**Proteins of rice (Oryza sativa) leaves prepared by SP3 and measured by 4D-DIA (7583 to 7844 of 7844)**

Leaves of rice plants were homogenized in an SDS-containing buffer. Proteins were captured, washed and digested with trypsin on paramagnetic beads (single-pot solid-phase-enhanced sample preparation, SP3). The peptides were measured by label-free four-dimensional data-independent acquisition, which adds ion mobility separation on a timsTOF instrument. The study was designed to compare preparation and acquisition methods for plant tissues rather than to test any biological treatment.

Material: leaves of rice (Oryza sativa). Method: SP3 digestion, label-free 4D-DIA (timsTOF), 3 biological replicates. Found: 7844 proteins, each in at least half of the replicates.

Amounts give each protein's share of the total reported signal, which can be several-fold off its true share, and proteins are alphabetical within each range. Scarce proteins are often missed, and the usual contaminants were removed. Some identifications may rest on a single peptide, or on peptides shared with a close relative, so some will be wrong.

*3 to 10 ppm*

| gene | name |
| --- | --- |
| B1053A04.20-2 | Sexual differentiation process protein isp4-like |
| B1090H08.30 | Cytochrome b-561 |
| CML1 | Calmodulin-like protein 1 |
| CSTLP3 | CMP-sialic acid transporter 3 |
| DCL3A | Endoribonuclease Dicer homolog 3a |
| HSFA5 | Heat stress transcription factor A-5 |
| HSP18.9 | 18.9 kDa heat shock protein |
| ILL8 | IAA-amino acid hydrolase ILR1-like 8 |
| ISA1 | Isoamylase 1, chloroplastic |
| LOC_Os03g22490 | Heavy metal-associated domain containing protein, expressed |
| LOC_Os03g53630 | Acetyltransferase, GNAT family protein, expressed |
| LOC_Os11g06860 | At5g64090 |
| LOC_Os11g47840 | RHOMBOID-like protein |
| MADS51 | MADS-box transcription factor 51 |
| MRS2-E | Magnesium transporter MRS2-E |
| OJ1118_A06.14-1 | Os08g0500200 protein |
| OJ1191_A10.120 | Os08g0525700 protein |
| OJ1791_B03.42-1 | Global transcription factor group E |
| Os01g0164500 | DEAD-box ATP-dependent RNA helicase 18 |
| Os01g0178100 | Os01g0178100 protein |
| Os01g0179200 | Os01g0179200 protein |
| Os01g0246700 | Os01g0246700 protein |
| Os01g0511100 | ER6 protein |
| Os01g0514700 | Os01g0514700 protein |
| Os01g0684800 | Os01g0684800 protein |
| Os01g0752800 | Os01g0752800 protein |
| Os01g0795200 | Os01g0795200 protein |
| Os01g0838800 | Coatomer subunit zeta-3 |
| Os01g0870100 | Probable ion channel POLLUX |
| Os01g0878400 | Amino acid permease 6 |
| Os01g0883200 | Os01g0883200 protein |
| Os01g0924400 | Os01g0924400 protein |
| Os02g0158600 | Os02g0158600 protein |
| Os02g0158800 | O-fucosyltransferase family protein |
| Os02g0227200 | Early nodulin |
| Os02g0469900 | Glutathione S-transferase GST16-like protein |
| Os02g0510000 | Heat shock protein-like |
| Os02g0602800 | NFkB activating protein-like |
| Os02g0699300 | Os02g0699300 protein |
| Os02g0708600 | Os02g0708600 protein |
| Os02g0730400 | NHL repeat-containing protein |
| Os02g0739000 | Helicase |
| Os02g0754800 | Os02g0754800 protein |
| Os02g0780700 | Lipase class 3 protein-like |
| Os02g0793000 | Zinc finger CCCH domain-containing protein 18 |
| Os02g0799000 | Probable protein phosphatase 2C 27 |
| Os03g0148700 | Os03g0148700 protein |
| Os03g0321500 | Os03g0321500 protein |
| Os03g0330300 | Os03g0330300 protein |
| Os03g0344100 | Os03g0344100 protein |
| Os03g0646400 | Os03g0646400 protein |
| Os03g0708500 | peptidylprolyl isomerase |
| Os03g0730400 | Os03g0730400 protein |
| Os03g0844700 | Os03g0844700 protein |
| Os03g0854000 | Gamma-glutamylcyclotransferase family protein |
| Os04g0456200 | OSJNBa0006M15.18 protein |
| Os04g0650300 | Probable glucuronosyltransferase Os04g0650300 |
| Os04g0650500 | OSJNBb0059K02.12 protein |
| Os04g0661700 | Os04g0661700 protein |
| Os05g0180600 | phosphatidylinositol 3-kinase |
| Os05g0209400 | Os05g0209400 protein |
| Os05g0280500 | Os05g0280500 protein |
| Os05g0392050 | Os05g0392050 protein |
| Os05g0415800 | Os05g0415800 protein |
| Os05g0420200 | Os05g0420200 protein |
| Os06g0130000 | microtubule-severing ATPase |
| Os06g0681700 | Os06g0681700 protein |
| Os06g0688100 | Os06g0688100 protein |
| Os06g0712600 | Os06g0712600 protein |
| Os06g0716000 | Os06g0716000 protein |
| Os08g0116800 | Os08g0116800 protein |
| Os08g0180000 | mRNA cap guanine-N(7) methyltransferase 1 |
| Os08g0439900 | Os08g0439900 protein |
| Os08g0522400 | L-ascorbate peroxidase |
| Os08g0531200 | Os08g0531200 protein |
| Os08g0542100 | Os08g0542100 protein |
| Os08g0554900 | Transmembrane 9 superfamily member |
| Os08g0558900 | F1F0-ATPase inhibitor protein |
| Os09g0322500 | Os09g0322500 protein |
| Os09g0533600 | Os09g0533600 protein |
| Os09g0544000 | Putrescine hydroxycinnamoyltransferase |
| Os09g0547300 | Os09g0547300 protein |
| Os09g0560300 | Os09g0560300 protein |
| Os09g0560800 | Molybdenum cofactor sulfurase protein-like |
| Os10g0412050 | Os10g0412050 protein |
| Os10g0437700 | Os10g0437700 protein |
| Os10g0470700 | Os10g0470700 protein |
| Os11g0169200 | Putative auxin transporter-like protein 4 |
| Os11g0303600 | Flavonoid O-methyltransferase-like protein Os11g0303600 |
| Os11g0457300 | Os11g0457300 protein |
| Os11g0655300 | Os11g0655300 protein |
| Os12g0110300 | Os12g0110300 protein |
| Os12g0168800 | Os12g0168800 protein |
| OSJNBa0032G11.7 | Os03g0843500 protein |
| OSJNBa0074B10.15 | OSJNBa0074B10.15 protein |
| OSJNBb0027B08.16 | Os03g0830500 protein |
| OSJNBb0097F01.10 | protein-serine/threonine phosphatase |
| OsJ_00613 | Glycosyltransferase |
| OsJ_04208 | RRM domain-containing protein |
| OsJ_04737 | Uncharacterized protein |
| OsJ_05165 | U6 small nuclear RNA (adenine-(43)-N(6))-methyltransferase |
| OsJ_08862 | PDZ domain-containing protein |
| OsJ_10800 | Uncharacterized protein |
| OsJ_10861 | Protein EARLY RESPONSIVE TO DEHYDRATION 15 |
| OsJ_12959 | rRNA-processing protein EFG1 |
| OsJ_13104 | EngB-type G domain-containing protein |
| OsJ_13865 | Glycosyltransferase family 92 protein |
| OsJ_14502 | Rab-GAP TBC domain-containing protein |
| OsJ_14635 | U5 small nuclear ribonucleoprotein TSSC4 |
| OsJ_14869 | Uncharacterized protein |
| OsJ_15004 | Photolyase/cryptochrome alpha/beta domain-containing protein |
| OsJ_15524 | Major facilitator superfamily (MFS) profile domain-containing protein |
| OsJ_19336 | Arf-GAP domain-containing protein |
| OsJ_19453 | Reticulon-like protein |
| OsJ_21923 | CRAL-TRIO domain-containing protein |
| OsJ_22483 | Peroxidase |
| OsJ_23984 | Potassium channel tetramerisation-type BTB domain-containing protein |
| OsJ_25348 | Uncharacterized protein |
| OsJ_25933 | 60S acidic ribosomal protein P0 |
| OsJ_26397 | Sugar phosphate transporter domain-containing protein |
| OsJ_26757 | Transmembrane 9 superfamily member |
| OsJ_31610 | DWNN domain-containing protein |
| OsJ_32261 | D-isomer specific 2-hydroxyacid dehydrogenase NAD-binding domain-containing protein |
| OsJ_32635 | Ubiquitin-like protease family profile domain-containing protein |
| OsJ_33047 | Uncharacterized protein |
| OsJ_33565 | Uncharacterized protein |
| OsJ_34403 | Uncharacterized protein |
| OsJ_36592 | Suppressor of forked domain-containing protein |
| P0700D12.131 | Chitinase |
| RAC7 | Rac-like GTP-binding protein 7 |
| RBR2 | Retinoblastoma-related protein 2 |
| RPA1B | Replication protein A 70 kDa DNA-binding subunit B |
| SAP4 | Zinc finger A20 and AN1 domain-containing stress-associated protein 4 |
| SCAMP3 | Secretory carrier-associated membrane protein 3 |
| SPL11 | E3 ubiquitin-protein ligase SPL11 |
| TFIIAy | Transcription initiation factor IIA subunit 2 |
| WAXY | Granule-bound starch synthase 1, chloroplastic/amyloplastic |

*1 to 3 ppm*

| gene | protein name |
| --- | --- |
| ACS6 | 1-aminocyclopropane-1-carboxylate synthase 6 |
| B1131G08.43-1 | Transcriptional regulator family protein-like |
| CIPK9 | CBL-interacting protein kinase 9 |
| CSTLP2 | CMP-sialic acid transporter 2 |
| CYCT1-3 | Cyclin-T1-3 |
| DPL1 | Os01g0258600 protein |
| G1L7 | Protein G1-like7 |
| HAZ1 | Homeobox protein HAZ1 |
| HSFA1 | Heat stress transcription factor A-1 |
| HUB2 | E3 ubiquitin-protein ligase BRE1-like 2 |
| LOC_Os11g26570 | Embryogenic-cell protein 40 (Ecp40) |
| MIA40 | Mitochondrial intermembrane space import and assembly protein 40 homolog |
| MT4C/MT4B | Metallothionein-like protein 4C |
| NRAMP5 | Metal transporter Nramp5 |
| OJ1065_B06.19-1 | Chlorophyll a-b binding protein, chloroplastic |
| OJ1111_B11.7 | Uncharacterized protein |
| OJ1288_C01.29 | Uncharacterized protein |
| Os01g0104800 | Os01g0104800 protein |
| Os01g0144700 | Os01g0144700 protein |
| Os01g0200500 | Nuclear pore complex protein NUP35 |
| Os01g0235100 | Os01g0235100 protein |
| Os01g0296200 | Os01g0296200 protein |
| Os01g0633000 | 50S ribosomal protein L31 |
| Os01g0714100 | Os01g0714100 protein |
| Os01g0723200 | 40S ribosomal protein S24 |
| Os01g0726100 | Os01g0726100 protein |
| Os01g0728150 | HVA22-like protein |
| Os01g0882500 | Os01g0882500 protein |
| Os02g0134500 | CASP-like protein 4A2 |
| Os02g0168500 | O-fucosyltransferase family protein |
| Os02g0195800 | DnaJ homolog, subfamily C, member 9 |
| Os02g0582600 | Os02g0582600 protein |
| Os02g0715400 | Os02g0715400 protein |
| Os02g0742100 | Os02g0742100 protein |
| Os02g0787100 | Os02g0787100 protein |
| Os03g0254400 | Os03g0254400 protein |
| Os03g0290300 | Os03g0290300 protein |
| Os03g0332533 | Os03g0332533 protein |
| Os03g0577500 | Hexosyltransferase |
| Os03g0644000 | Expressed protein |
| Os03g0750100 | Os03g0750100 protein |
| Os03g0856300 | Acyl carrier protein |
| Os04g0172400 | B1168G10.9 protein |
| Os04g0278200 | Os04g0278200 protein |
| Os04g0390800 | Os04g0390800 protein |
| Os04g0397500 | OSJNBa0039C07.7 protein |
| Os04g0457200 | Os04g0457200 protein |
| Os04g0676700 | Os04g0676700 protein |
| Os05g0163300 | Os05g0163300 protein |
| Os05g0176600 | Os05g0176600 protein |
| Os05g0316000 | Os05g0316000 protein |
| Os05g0377000 | Acyl carrier protein |
| Os05g0404400 | Os05g0404400 protein |
| Os05g0554100 | 50S ribosomal protein L12 |
| Os05g0593200 | Os05g0593200 protein |
| Os06g0238200 | RING-type E3 ubiquitin transferase |
| Os06g0252300 | Os06g0252300 protein |
| Os06g0291800 | Os06g0291800 protein |
| Os06g0677600 | Os06g0677600 protein |
| Os06g0725200 | Os06g0725200 protein |
| Os07g0185432 | Os07g0185432 protein |
| Os07g0628700 | Os07g0628700 protein |
| Os07g0645200 | Os07g0645200 protein |
| Os08g0110100 | Large ribosomal subunit protein uL30m |
| Os08g0112600 | Os08g0112600 protein |
| Os08g0497900 | Os08g0497900 protein |
| Os09g0487500 | Os09g0487500 protein |
| Os10g0193100 | Os10g0193100 protein |
| Os10g0518000 | Os10g0518000 protein |
| Os11g0138600 | Os11g0138600 protein |
| Os11g0515000 | Os11g0515000 protein |
| Os11g0537300 | Os11g0537300 protein |
| Os11g0549665 | Os11g0549665 protein |
| Os11g0572500 | Os11g0572500 protein |
| Os12g0179700 | Os12g0179700 protein |
| Os12g0528000 | Os12g0528000 protein |
| OSJNBa0053E05.23 | Btz domain-containing protein |
| OSJNBb0070O09.18 | Os03g0683800 protein |
| OsJ_01511 | Myb/SANT-like DNA-binding domain-containing protein |
| OsJ_04735 | Uncharacterized protein |
| OsJ_10613 | Cas1p 10 TM acyl transferase domain-containing protein |
| OsJ_13028 | Elongation factor P |
| OsJ_16758 | Thioesterase domain-containing protein |
| OsJ_18363 | Uncharacterized protein |
| OsJ_22572 | Uncharacterized protein |
| OsJ_23716 | Peptidase M20 dimerisation domain-containing protein |
| OsJ_24322 | Casein kinase II subunit beta |
| OsJ_26175 | ABC transporter domain-containing protein |
| OsJ_27005 | Dirigent protein |
| OsJ_30203 | glutathione transferase |
| OsJ_30484 | Uncharacterized protein |
| OsJ_31668 | HMA domain-containing protein |
| OsJ_33383 | BZIP domain-containing protein |
| OsJ_33521 | F-box domain-containing protein |
| OsJ_33660 | Uncharacterized protein |
| OsJ_35355 | RNA polymerase II subunit A C-terminal domain phosphatase SSU72 |
| OsJ_35510 | Amino acid transporter transmembrane domain-containing protein |
| P0040H05.31 | Uncharacterized protein |
| P0229B10.19-2 | Os09g0538000 protein |
| P0434A03.135 | Cysteine proteinase |
| P0453H11.4 | MAR binding protein |
| P0456B03.103 | Disease resistance gene homolog |
| P0681F05.114 | Os07g0530300 protein |
| PIN1A | Auxin efflux carrier component 1a |
| PPT3 | Phosphoenolpyruvate/phosphate translocator 3, chloroplastic |
| PUB70 | U-box domain-containing protein 70 |
| RAD23 | Probable ubiquitin receptor RAD23 |
| SAP8 | Zinc finger A20 and AN1 domain-containing stress-associated protein 8 |
| VDAC4 | Mitochondrial outer membrane protein porin 4 |

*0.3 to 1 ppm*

| symbol | protein name |
| --- | --- |
| B1011A07.12-1 | Pectinesterase |
| LOG | Cytokinin riboside 5'-monophosphate phosphoribohydrolase LOG |
| OJ1212_D02.17 | Uncharacterized protein |
| Os01g0332800 | Carboxypeptidase |
| Os01g0962200 | Membrane protein-like |
| Os02g0539500 | Os02g0539500 protein |
| Os03g0128800 | Os03g0128800 protein |
| Os03g0295500 | Os03g0295500 protein |
| Os03g0372700 | Os03g0372700 protein |
| Os05g0292200 | Os05g0292200 protein |
| Os08g0155900 | Os08g0155900 protein |
| Os10g0452800 | KRR1 small subunit processome component |
| OsJ_10626 | YTH domain-containing family protein |
| OsJ_22419 | Ras-related protein RHN1 |
| OsJ_33706 | Uncharacterized protein |

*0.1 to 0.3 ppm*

| symbol | name |
| --- | --- |
| Os01g0869500 | Os01g0869500 protein |